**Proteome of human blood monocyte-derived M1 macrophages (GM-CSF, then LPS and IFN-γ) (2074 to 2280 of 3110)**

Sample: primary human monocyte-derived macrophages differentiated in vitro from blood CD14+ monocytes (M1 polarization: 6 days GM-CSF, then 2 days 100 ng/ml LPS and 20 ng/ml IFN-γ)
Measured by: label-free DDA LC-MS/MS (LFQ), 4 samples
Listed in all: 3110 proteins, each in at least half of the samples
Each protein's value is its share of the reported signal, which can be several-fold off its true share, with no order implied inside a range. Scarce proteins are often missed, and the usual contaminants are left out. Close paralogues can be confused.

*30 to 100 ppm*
ABHD14B Putative protein-lysine deacylase ABHD14B
ACADS Short-chain specific acyl-CoA dehydrogenase, mitochondrial
ACSF3 Malonate--CoA ligase ACSF3, mitochondrial
ADPRS ADP-ribosylhydrolase ARH3
ALAD Delta-aminolevulinic acid dehydratase
APOBEC3C DNA dC->dU-editing enzyme APOBEC-3C
ARHGAP30 Rho GTPase-activating protein 30
ARHGAP9 Rho GTPase-activating protein 9
ARMCX3 Armadillo repeat-containing X-linked protein 3
BRCC3 Lys-63-specific deubiquitinase BRCC36
C6orf47 Uncharacterized protein C6orf47
CARS1 Cysteine--tRNA ligase, cytoplasmic
CBR3 Carbonyl reductase [NADPH] 3
CCAR1 Cell division cycle and apoptosis regulator protein 1
CCDC88A Girdin
CD300LF CMRF35-like molecule 1
CD36 Platelet glycoprotein 4
CD83 CD83 antigen
CHORDC1 Cysteine and histidine-rich domain-containing protein 1
CKAP5 Cytoskeleton-associated protein 5
CLCC1 Chloride channel CLIC-like protein 1
CLN6 Ceroid-lipofuscinosis neuronal protein 6
COPS4 COP9 signalosome complex subunit 4
COPS6 COP9 signalosome complex subunit 6
COX7A2L Cytochrome c oxidase subunit 7A2-like, mitochondrial
CPSF6 Cleavage and polyadenylation specificity factor subunit 6
CRABP2 Cellular retinoic acid-binding protein 2
CRAT Carnitine O-acetyltransferase
CSF2RA Granulocyte-macrophage colony-stimulating factor receptor subunit alpha
CSNK2A2 Casein kinase II subunit alpha'
CSTF2 Cleavage stimulation factor subunit 2
CTBS Di-N-acetylchitobiase
CUL4A Cullin-4A
DAB2 Disabled homolog 2
DCTN4 Dynactin subunit 4
DDX19B ATP-dependent RNA helicase DDX19B
DNAJB12 DnaJ homolog subfamily B member 12
DOCK4 Dedicator of cytokinesis protein 4
DOCK7 Dedicator of cytokinesis protein 7
DOK2 Docking protein 2
DPAGT1 UDP-N-acetylglucosamine--dolichyl-phosphate N-acetylglucosaminephosphotransferase
DYNC1LI2 Cytoplasmic dynein 1 light intermediate chain 2
DYNLRB1/DYNLRB2 Dynein light chain roadblock-type 1
ECPAS Proteasome adapter and scaffold protein ECM29
EDF1 Endothelial differentiation-related factor 1
EIF4B Eukaryotic translation initiation factor 4B
ELMOD2 ELMO domain-containing protein 2
EML2 Echinoderm microtubule-associated protein-like 2
ENG Endoglin
EPS15L1 Epidermal growth factor receptor substrate 15-like 1
ERLEC1 Endoplasmic reticulum lectin 1
ETFDH Electron transfer flavoprotein-ubiquinone oxidoreductase, mitochondrial
EXOC2 Exocyst complex component 2
EXOC4 Exocyst complex component 4
FAM98B Protein FAM98B
FCGRT IgG receptor FcRn large subunit p51
FERMT2 Fermitin family homolog 2
FNDC3B Fibronectin type III domain-containing protein 3B
FUBP3 Far upstream element-binding protein 3
FXR1 RNA-binding protein FXR1
GALNT7 N-acetylgalactosaminyltransferase 7
GBE1 1,4-alpha-glucan-branching enzyme
GCLM Glutamate--cysteine ligase regulatory subunit
GGCT Gamma-glutamylcyclotransferase
GIT2 ARF GTPase-activating protein GIT2
GOLGA5 Golgin subfamily A member 5
GOLPH3 Golgi phosphoprotein 3
GOSR1 Golgi SNAP receptor complex member 1
GPD1L Glycerol-3-phosphate dehydrogenase 1-like protein
GPS1 COP9 signalosome complex subunit 1
GRK2 Beta-adrenergic receptor kinase 1
GTF2I General transcription factor II-I
GUK1 Guanylate kinase
HDGFL2 Hepatoma-derived growth factor-related protein 2
HDHD2 Haloacid dehalogenase-like hydrolase domain-containing protein 2
HGS Hepatocyte growth factor-regulated tyrosine kinase substrate
HIP1 Huntingtin-interacting protein 1
HLA-E HLA class I histocompatibility antigen, alpha chain E
HTT Huntingtin
IGSF8 Immunoglobulin superfamily member 8
ITPR1 Inositol 1,4,5-trisphosphate-gated calcium channel ITPR1
LARP1 La-related protein 1
LHFPL2 LHFPL tetraspan subfamily member 2 protein
LIMA1 LIM domain and actin-binding protein 1
LPP Lipoma-preferred partner
LRCH4 Leucine-rich repeat and calponin homology domain-containing protein 4
MAN2A1 Alpha-mannosidase 2
MAP7D1 MAP7 domain-containing protein 1
MAPK14 Mitogen-activated protein kinase 14
MAPKAPK3 MAP kinase-activated protein kinase 3
MBNL1/MBNL2 Muscleblind-like protein 1
MFSD12 Major facilitator superfamily domain-containing protein 12
MGST3 Glutathione S-transferase 3, mitochondrial
MIA2 Melanoma inhibitory activity protein 2
MIA3 Transport and Golgi organization protein 1 homolog
MICAL1 [F-actin]-monooxygenase MICAL1
MLYCD Malonyl-CoA decarboxylase, mitochondrial
MMAA Methylmalonic aciduria type A protein, mitochondrial
MPV17 Mitochondrial inner membrane protein Mpv17
MRAS Ras-related protein M-Ras
MRE11 Double-strand break repair protein MRE11
MRPL19 Large ribosomal subunit protein bL19m
MRPL21 Large ribosomal subunit protein bL21m
MRRF Ribosome-recycling factor, mitochondrial
MVD Diphosphomevalonate decarboxylase
MYO1D Unconventional myosin-Id
NAA15 N-alpha-acetyltransferase 15, NatA auxiliary subunit
NADSYN1 Glutamine-dependent NAD(+) synthetase
NAE1 NEDD8-activating enzyme E1 regulatory subunit
NAPRT Nicotinate phosphoribosyltransferase
NCBP1 Nuclear cap-binding protein subunit 1
NDUFA11 NADH dehydrogenase [ubiquinone] 1 alpha subcomplex subunit 11
NEK7 Serine/threonine-protein kinase Nek7
NFU1 NFU1 iron-sulfur cluster scaffold homolog, mitochondrial
NOP2 28S rRNA (cytosine(4447)-C(5))-methyltransferase
NPC1 NPC intracellular cholesterol transporter 1
NQO1 NAD(P)H dehydrogenase [quinone] 1
NUP155 Nuclear pore complex protein Nup155
NUP205 Nuclear pore complex protein Nup205
NUP62 Nuclear pore glycoprotein p62
OSBPL9 Oxysterol-binding protein-related protein 9
OVCA2 Esterase OVCA2
OXA1L Mitochondrial inner membrane protein OXA1L
PAICS Bifunctional phosphoribosylaminoimidazole carboxylase/phosphoribosylaminoimidazole succinocarboxamide synthetase
PAK1 Serine/threonine-protein kinase PAK 1
PALM2AKAP2 PALM2-AKAP2 fusion protein
PDE12 2',5'-phosphodiesterase 12
PDLIM5 PDZ and LIM domain protein 5
PFKFB3 6-phosphofructo-2-kinase/fructose-2,6-bisphosphatase 3
PHF5A PHD finger-like domain-containing protein 5A
PIGT GPI-anchor transamidase component PIGT
PKN1 Serine/threonine-protein kinase N1
PLGRKT Plasminogen receptor (KT)
PLIN2 Perilipin-2
PLPBP Pyridoxal phosphate homeostasis protein
PLXND1 Plexin-D1
PNPO Pyridoxine-5'-phosphate oxidase
PPP6C Serine/threonine-protein phosphatase 6 catalytic subunit
PPP6R1 Serine/threonine-protein phosphatase 6 regulatory subunit 1
PRMT5 Protein arginine N-methyltransferase 5
PRPF3 U4/U6 small nuclear ribonucleoprotein Prp3
PSEN1 Presenilin-1
PTPN2 Tyrosine-protein phosphatase non-receptor type 2
PYM1 Partner of Y14 and mago
RABEP2 Rab GTPase-binding effector protein 2
RAE1 mRNA export factor RAE1
RBBP7 Histone-binding protein RBBP7
RBM47 RNA-binding protein 47
RCC1 Regulator of chromosome condensation
RCN2 Reticulocalbin-2
REEP3 Receptor expression-enhancing protein 3
RETSAT All-trans-retinol 13,14-reductase
RNF114 E3 ubiquitin-protein ligase RNF114
RPA1 Replication protein A 70 kDa DNA-binding subunit
RPRD1B Regulation of nuclear pre-mRNA domain-containing protein 1B
RPS21 Small ribosomal subunit protein eS21
SCAF4 SR-related and CTD-associated factor 4
SCAMP4 Secretory carrier-associated membrane protein 4
SCYL1 N-terminal kinase-like protein
SDF2 Stromal cell-derived factor 2
SEC24B Protein transport protein Sec24B
SEH1L Nucleoporin SEH1
SELENOF Selenoprotein F
SELENOT Thioredoxin reductase-like selenoprotein T
SERPINB2 Plasminogen activator inhibitor 2
SETD3 Actin-histidine N-methyltransferase
SH3KBP1 SH3 domain-containing kinase-binding protein 1
SIGLEC9 Sialic acid-binding Ig-like lectin 9
SLC16A1 Monocarboxylate transporter 1
SLC27A1 Long-chain fatty acid transport protein 1
SLC39A7 Zinc transporter SLC39A7
SLFN5 Schlafen family member 5
SMARCA2 SWI/SNF-related matrix-associated actin-dependent regulator of chromatin subfamily A member 2
SMARCD2 SWI/SNF-related matrix-associated actin-dependent regulator of chromatin subfamily D member 2
SNX27 Sorting nexin-27
SNX8 Sorting nexin-8
SPG21 Maspardin
SPRYD4 SPRY domain-containing protein 4
SPTBN1 Spectrin beta chain, non-erythrocytic 1
SPTLC2 Serine palmitoyltransferase 2
SRP19 Signal recognition particle 19 kDa protein
STAU1 Double-stranded RNA-binding protein Staufen homolog 1
STX18 Syntaxin-18
SUPT5H Transcription elongation factor SPT5
TCERG1 Transcription elongation regulator 1
TGFB1 Transforming growth factor beta-1 proprotein
THEM6 Protein THEM6
TKFC Triokinase/FMN cyclase
TM9SF1 Transmembrane 9 superfamily member 1
TMEM120A Transmembrane protein 120A
TMEM214 Transmembrane protein 214
TNFAIP6 Tumor necrosis factor-inducible gene 6 protein
TNPO3 Transportin-3
TP53I3 Quinone oxidoreductase PIG3
TRADD Tumor necrosis factor receptor type 1-associated DEATH domain protein
TSG101 Tumor susceptibility gene 101 protein
TXLNA Alpha-taxilin
UBE2L6 Ubiquitin/ISG15-conjugating enzyme E2 L6
UBE2Z Ubiquitin-conjugating enzyme E2 Z
UBLCP1 Ubiquitin-like domain-containing CTD phosphatase 1
UGDH UDP-glucose 6-dehydrogenase
VPS11 Vacuolar protein sorting-associated protein 11 homolog
VPS26C Vacuolar protein sorting-associated protein 26C
VPS45 Vacuolar protein sorting-associated protein 45
WASHC4 WASH complex subunit 4
YTHDF3 YTH domain-containing family protein 3
ZPR1 Zinc finger protein ZPR1